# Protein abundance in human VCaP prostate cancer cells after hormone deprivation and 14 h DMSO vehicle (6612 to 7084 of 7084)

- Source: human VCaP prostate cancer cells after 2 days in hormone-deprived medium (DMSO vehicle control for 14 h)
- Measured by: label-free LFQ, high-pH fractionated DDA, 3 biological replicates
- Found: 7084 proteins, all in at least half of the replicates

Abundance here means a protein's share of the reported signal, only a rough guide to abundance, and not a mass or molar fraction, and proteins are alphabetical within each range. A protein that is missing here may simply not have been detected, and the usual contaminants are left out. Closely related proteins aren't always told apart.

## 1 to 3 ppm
- AASS [Q9UDR5]
- AHNAK2 [Q8IVF2]
- AKAP5 [P24588]
- ANKRD16 [Q6P6B7]
- AP1S2 [P56377]
- AP5M1 [Q9H0R1]
- ARL5B [Q96KC2]
- ARRB2 [P32121]
- ATF2 [P15336]
- AZGP1 [P25311]
- BCL7C [Q8WUZ0]
- BLOC1S5 [Q8TDH9]
- BORCS6 [Q96GS4]
- C6orf89 [Q6UWU4]
- CCDC71 [Q8IV32]
- CENPN [Q96H22]
- CEP128 [Q6ZU80]
- CHCHD1 [Q96BP2]
- CMIP [Q8IY22]
- CYB5R4 [Q7L1T6]
- DAP [P51397]
- DLGAP5 [Q15398]
- DOCK4 [Q8N1I0]
- DOHH [Q9BU89]
- DUSP9 [Q99956]
- DYNC2LI1 [Q8TCX1]
- DYNLL2 [Q96FJ2]
- ELOVL1 [Q9BW60]
- ENSP00000386794.2
- FAM135B [Q49AJ0]
- FARS2 [O95363]
- FBXL4 [Q9UKA2]
- GATA6 [Q92908]
- GGNBP2 [Q9H3C7]
- GINS1 [Q14691]
- GTF2IRD1 [Q9UHL9]
- GTF2IRD2B/GTF2IRD2 [Q6EKJ0]
- GYG2 [O15488]
- HACE1 [Q8IYU2]
- HMGXB3 [Q12766]
- HYI [Q5T013]
- IRX3 [P78415]
- KRIT1 [O00522]
- LIFR [P42702]
- LPIN2 [Q92539]
- LRP8 [Q14114]
- LZTR1 [Q8N653]
- MAPKAPK5 [Q8IW41]
- MARK1 [Q9P0L2]
- MMP15 [P51511]
- MTERF1 [Q99551]
- MTSS2 [Q765P7]
- MVD [P53602]
- MXRA7 [P84157]
- NAPEPLD [Q6IQ20]
- NEK3 [P51956]
- NEU1 [Q99519]
- NME7 [Q9Y5B8]
- PDE4D [Q08499]
- PDE8A [O60658]
- PDLIM1 [O00151]
- PEX2 [P28328]
- PHF1 [O43189]
- PHF20 [Q9BVI0]
- PJA2 [O43164]
- PLCD1 [P51178]
- PLEK2 [Q9NYT0]
- PNMA1 [Q8ND90]
- POLL [Q9UGP5]
- RAB43 [Q86YS6]
- REG4 [Q9BYZ8]
- RMI1 [Q9H9A7]
- RNF130 [Q86XS8]
- SAMD11 [Q96NU1]
- SAP30L [Q9HAJ7]
- SELENOH [Q8IZQ5]
- SENP2 [Q9HC62]
- SH3PXD2B [A1X283]
- SLC2A12 [Q8TD20]
- SLC35A5 [Q9BS91]
- SMIM26 [A0A096LP01]
- SMURF2 [Q9HAU4]
- SMYD2 [Q9NRG4]
- SNX7 [Q9UNH6]
- SORBS1 [Q9BX66]
- SUMF1 [Q8NBK3]
- TACSTD2 [P09758]
- TANK [Q92844]
- TBC1D32 [Q96NH3]
- TDRD7 [Q8NHU6]
- TMEM102 [Q8N9M5]
- TMEM161A [Q9NX61]
- TMOD1 [P28289]
- TNIK [Q9UKE5]
- TRAPPC13 [A5PLN9]
- TRIM21 [P19474]
- TSR3 [Q9UJK0]
- UBOX5 [O94941]
- USP1 [O94782]
- VMA21 [Q3ZAQ7]
- WDR45 [Q9Y484]
- WRAP53 [Q9BUR4]
- ZNF526 [Q8TF50]
- ZNF552 [Q9H707]

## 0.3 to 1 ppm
- ABCD1 [P33897]
- ABHD17C [Q6PCB6]
- ABHD4 [Q8TB40]
- ACSL4 [O60488]
- ADCY3 [O60266]
- ADNP2 [Q6IQ32]
- ADSS1 [Q8N142]
- ALG9 [Q9H6U8]
- AMBRA1 [Q9C0C7]
- AMDHD2 [Q9Y303]
- ANKRD11 [Q6UB99]
- ANKRD13B [Q86YJ7]
- ANKRD44 [Q8N8A2]
- AP4E1 [Q9UPM8]
- AP4M1 [O00189]
- ARHGEF3 [Q9NR81]
- ARHGEF35 [A5YM69]
- ARHGEF40 [Q8TER5]
- ARMC9 [Q7Z3E5]
- ASAP3 [Q8TDY4]
- ASB6 [Q9NWX5]
- ASNSD1 [Q9NWL6]
- ATP2B4 [P23634]
- B3GALNT1 [O75752]
- B4GALT3 [O60512]
- BANP [Q8N9N5]
- BBS4 [Q96RK4]
- BBS9 [Q3SYG4]
- BEND4 [Q6ZU67]
- BICD2 [Q8TD16]
- BICRAL [Q6AI39]
- BOLA1 [Q9Y3E2]
- C1orf50 [Q9BV19]
- C2CD2L [O14523]
- CACUL1 [Q86Y37]
- CARD8 [Q9Y2G2]
- CASP9 [P55211]
- CCDC32 [Q9BV29]
- CCSER1 [Q9C0I3]
- CDC42EP3 [Q9UKI2]
- CDC7 [O00311]
- CDCA5 [Q96FF9]
- CEND1 [Q8N111]
- CEP76 [Q8TAP6]
- CEP85 [Q6P2H3]
- CERS5 [Q8N5B7]
- CFAP418 [Q96NL8]
- CFAP97 [Q9P2B7]
- CHD7 [Q9P2D1]
- CHST3 [Q7LGC8]
- CLUAP1 [Q96AJ1]
- CNNM1 [Q9NRU3]
- CNPY4 [Q8N129]
- CNTFR [P26992]
- CNTROB [Q8N137]
- COA4 [Q9NYJ1]
- CRADD [P78560]
- CRPPA [A4D126]
- CRYBG3 [Q68DQ2]
- CTIF [O43310]
- CUEDC2 [Q9H467]
- CYB5R2 [Q6BCY4]
- CYTH1 [Q15438]
- DAB2IP [Q5VWQ8]
- DCDC2 [Q9UHG0]
- DCLK2 [Q8N568]
- DCP2 [Q8IU60]
- DEGS2 [Q6QHC5]
- DGKD [Q16760]
- DMAC2 [Q9NW81]
- DNAJC14 [Q6Y2X3]
- DNMBP [Q6XZF7]
- DOCK10 [Q96BY6]
- DSTYK [Q6XUX3]
- EEF1AKMT4 [P0DPD7]
- ELP5 [Q8TE02]
- EML6 [Q6ZMW3]
- ENDOV [Q8N8Q3]
- ENSP00000277541.6
- ENSP00000413325.1
- ENSP00000436649.1
- ENSP00000450724.1
- ENSP00000455755.1
- ENSP00000463300.1
- ENSP00000493714.1
- EPC1 [Q9H2F5]
- EPC2 [Q52LR7]
- EPHA4 [P54764]
- EPHB2 [P29323]
- ERO1B [Q86YB8]
- ESCO2 [Q56NI9]
- EXPH5 [Q8NEV8]
- EZH2 [Q15910]
- FAM13B [Q9NYF5]
- FAM83F [Q8NEG4]
- FAXC [Q5TGI0]
- FBRS [Q9HAH7]
- FBXL8 [Q96CD0]
- FBXO11 [Q86XK2]
- FBXO2 [Q9UK22]
- FBXO3 [Q9UK99]
- FBXO44 [Q9H4M3]
- FGFR1OP2 [Q9NVK5]
- FHIP2B [Q86V87]
- FHL3 [Q13643]
- FIRRM [Q9NSG2]
- FPGS [Q05932]
- FSD1 [Q9BTV5]
- GABPB2 [Q8TAK5]
- GALNT4 [Q8N4A0]
- GBA2 [Q9HCG7]
- GCNT1 [Q02742]
- GGT7 [Q9UJ14]
- GID4 [Q8IVV7]
- GORASP1 [Q9BQQ3]
- GPAT4 [Q86UL3]
- GPRC5C [Q9NQ84]
- GTDC1 [Q4AE62]
- GTF2A1 [P52655]
- HAO1 [Q9UJM8]
- HASPIN [Q8TF76]
- HAUS2 [Q9NVX0]
- HBP1 [O60381]
- HEMK1 [Q9Y5R4]
- HIPK2 [Q9H2X6]
- HYCC1 [Q9BYI3]
- HYCC2 [Q8IXS8]
- IFT122 [Q9HBG6]
- IMMP2L [Q96T52]
- ING5 [Q8WYH8]
- INO80C [Q6PI98]
- INO80D [Q53TQ3]
- IQCB1 [Q15051]
- IVNS1ABP [Q9Y6Y0]
- KALRN [O60229]
- KCTD12 [Q96CX2]
- KCTD9 [Q7L273]
- KIF1C [O43896]
- KIF2C [Q99661]
- KLHDC4 [Q8TBB5]
- KLK3 [P07288]
- LAMA3 [Q16787]
- LARP1B [Q659C4]
- LPCAT4 [Q643R3]
- LRRC8E [Q6NSJ5]
- LZTS2 [Q9BRK4]
- MAFK [O60675]
- MAP3K4 [Q9Y6R4]
- MAP3K6 [O95382]
- MAPK7 [Q13164]
- MARF1 [Q9Y4F3]
- MASTL [Q96GX5]
- MBD6 [Q96DN6]
- MED10 [Q9BTT4]
- METTL25 [Q8N6Q8]
- METTL2A [Q96IZ6]
- METTL8 [Q9H825]
- MFSD11 [O43934]
- MFSD12 [Q6NUT3]
- MIB1 [Q86YT6]
- MICALL2 [Q8IY33]
- MIGA2 [Q7L4E1]
- MKNK2 [Q9HBH9]
- MON1A [Q86VX9]
- MPP2 [Q14168]
- MSL2 [Q9HCI7]
- MST1R [Q04912]
- MTBP [Q96DY7]
- MTERF2 [Q49AM1]
- MTUS1 [Q9ULD2]
- MUS81 [Q96NY9]
- MYBL2 [P10244]
- NARF [Q9UHQ1]
- NAV1 [Q8NEY1]
- NIBAN1 [Q9BZQ8]
- NOL12 [Q9UGY1]
- NOL3 [O60936]
- NOS1AP [O75052]
- NOVA2 [Q9UNW9]
- NR1H2/NR1H3 [P55055]
- NUBP1 [P53384]
- NUDT22 [Q9BRQ3]
- ODF2 [Q5BJF6]
- OPHN1 [O60890]
- P3H4 [Q92791]
- PANX1 [Q96RD7]
- PCGF6 [Q9BYE7]
- PDCD2 [Q16342]
- PDLIM2 [Q96JY6]
- PIK3AP1 [Q6ZUJ8]
- PKP4 [Q99569]
- PLEKHA1 [Q9HB21]
- PMM1 [Q92871]
- PNKD [Q8N490]
- POP7 [O75817]
- PPP1R37 [O75864]
- PPTC7 [Q8NI37]
- PTPRG [P23470]
- PWWP2A [Q96N64]
- QPCT [Q16769]
- QSOX1 [O00391]
- RAB11FIP4 [Q86YS3]
- RAB11FIP5 [Q9BXF6]
- RAB27A [P51159]
- RAB28 [P51157]
- RAD51C [O43502]
- RAD54B [Q9Y620]
- RAP1GAP2 [Q684P5]
- RAPGEF1 [Q13905]
- RASSF3 [Q86WH2]
- RBM18 [Q96H35]
- RBM23 [Q86U06]
- RGP1 [Q92546]
- RGS12 [O14924]
- RHBDF1 [Q96CC6]
- RHBDF2 [Q6PJF5]
- RIMBP2 [O15034]
- RLF [Q13129]
- RLIM [Q9NVW2]
- RNF146 [Q9NTX7]
- RNF168 [Q8IYW5]
- RNF41 [Q9H4P4]
- SEMA6A [Q9H2E6]
- SERPINI1 [Q99574]
- SETD5 [Q9C0A6]
- SGMS2 [Q8NHU3]
- SGSM2 [O43147]
- SH3BP4 [Q9P0V3]
- SH3GL3 [Q99963]
- SIK2 [Q9H0K1]
- SIRT6 [Q8N6T7]
- SKA2 [Q8WVK7]
- SLC22A5 [O76082]
- SLC2A8 [Q9NY64]
- SLC39A9 [Q9NUM3]
- SLC44A3 [Q8N4M1]
- SNAPC3 [Q92966]
- SNRNP48 [Q6IEG0]
- SNX13 [Q9Y5W8]
- SNX21 [Q969T3]
- SNX22 [Q96L94]
- SP110 [Q9HB58]
- SPATA13 [Q96N96]
- SPICE1 [Q8N0Z3]
- SPIN3 [Q5JUX0]
- SPRY1 [O43609]
- SPTBN4 [Q9H254]
- STK35/PDIK1L [Q8TDR2]
- STXBP4 [Q6ZWJ1]
- STXBP5L [Q9Y2K9]
- SYN1 [P17600]
- TAOK2 [Q9UL54]
- TBC1D7 [Q9P0N9]
- TBX1 [O43435]
- TFPT [P0C1Z6]
- TJP3 [O95049]
- TLX1 [P31314]
- TMCC1 [O94876]
- TMEM115 [Q12893]
- TMEM120B [A0PK00]
- TMEM178B [H3BS89]
- TMEM248 [Q9NWD8]
- TMEM260 [Q9NX78]
- TMEM268 [Q5VZI3]
- TMUB2 [Q71RG4]
- TOB2 [Q14106]
- TPRN [Q4KMQ1]
- TRADD [Q15628]
- TRAF3IP1 [Q8TDR0]
- TREX1 [Q9NSU2]
- TRIM5 [Q9C035]
- TRIT1 [Q9H3H1]
- TSNARE1 [Q96NA8]
- TSPAN15 [O95858]
- TSPAN33 [Q86UF1]
- TTC12 [Q9H892]
- TTC28 [Q96AY4]
- TUBB1 [Q9H4B7]
- TYW5 [A2RUC4]
- UBE2L6 [O14933]
- UBL3 [O95164]
- UNC119 [Q13432]
- USP6NL [Q92738]
- UXS1 [Q8NBZ7]
- VAMP2 [P63027]
- WDR19 [Q8NEZ3]
- WDTC1 [Q8N5D0]
- WNK4 [Q96J92]
- WWC3 [Q9ULE0]
- XDH [P47989]
- XXYLT1 [Q8NBI6]
- YIPF2 [Q9BWQ6]
- ZBTB8OS [Q8IWT0]
- ZNF219 [Q9P2Y4]
- ZNF239 [Q16600]
- ZNF33A [Q06730]
- ZNF397 [Q8NF99]
- ZNF407 [Q9C0G0]
- ZNF420 [Q8TAQ5]
- ZNF432 [O94892]
- ZNF446 [Q9NWS9]
- ZNF550 [Q7Z398]
- ZNF587/ZNF417 [Q96SQ5]
- ZNF627 [Q7L945]
- ZNF628 [Q5EBL2]
- ZNF689 [Q96CS4]
- ZNF691 [Q5VV52]
- ZNF7 [P17097]
- ZNF771 [Q7L3S4]
- ZNF773 [Q6PK81]
- ZNF865 [P0CJ78]
- ZNF91 [Q05481]

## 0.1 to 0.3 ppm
- ACADL [P28330]
- ALKBH7 [Q9BT30]
- APBA2 [Q99767]
- ARAP2 [Q8WZ64]
- ARL10 [Q8N8L6]
- ARMC5 [Q96C12]
- ARSA [P15289]
- C1GALT1 [Q9NS00]
- CLIP2 [Q9UDT6]
- CUX2 [O14529]
- DGKZ/DGKI [Q13574]
- DNA2 [P51530]
- DYNC2I2 [Q96EX3]
- EEPD1 [Q7L9B9]
- EME1 [Q96AY2]
- ERBB2 [P04626]
- FEM1A [Q9BSK4]
- FKBPL [Q9UIM3]
- GDAP1L1 [Q96MZ0]
- GKAP1 [Q5VSY0]
- KDM7A [Q6ZMT4]
- KMT2E [Q8IZD2]
- LAMB2 [P55268]
- LIX1L [Q8IVB5]
- LRRC45 [Q96CN5]
- MAPKBP1 [O60336]
- MIER2 [Q8N344]
- MLXIP [Q9HAP2]
- MTCL1 [Q9Y4B5]
- MYO10 [Q9HD67]
- OSCP1 [Q8WVF1]
- OTUD3 [Q5T2D3]
- OTUD5 [Q96G74]
- PALD1 [Q9ULE6]
- PPP2R3C [Q969Q6]
- SIRPA [P78324]
- SLC24A2 [Q9UI40]
- SLC39A11 [Q8N1S5]
- SNAP47 [Q5SQN1]
- SOX4 [Q06945]
- SPIDR [Q14159]
- SYTL5 [Q8TDW5]
- TAFAZZIN [Q16635]
- TFAP2A [P05549]
- XRCC3 [O43542]
- ZFP30 [Q9Y2G7]
- ZFYVE27 [Q5T4F4]
- ZNF395 [Q9H8N7]
- ZNF444 [Q8N0Y2]
- ZNF84 [P51523]

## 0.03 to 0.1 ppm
- CKAP2L, Cytoskeleton-associated protein 2-like [Q8IYA6]
- DYSF, Dysferlin [O75923]
- ENSP00000431179.3
- KDM5D, Lysine-specific demethylase 5D [Q9BY66]
- PLS3, Plastin-3 [P13797]
- ZMAT5, Zinc finger matrin-type protein 5 [Q9UDW3]
- ZSCAN25, Zinc finger and SCAN domain-containing protein 25 [Q6NSZ9]